## MGAL_10B036586 – Ubiquitin-conjugating enzyme E2 N, Mytilus galloprovincialis

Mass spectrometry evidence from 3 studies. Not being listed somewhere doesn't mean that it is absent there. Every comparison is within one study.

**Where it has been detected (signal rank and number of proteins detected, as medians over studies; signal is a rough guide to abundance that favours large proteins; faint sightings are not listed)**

• gill — #1200 of 3600 (1 study)
• hemocytes — #680 of 1100 (1 study)
• oocytes — #1700 of 2700 (1 study)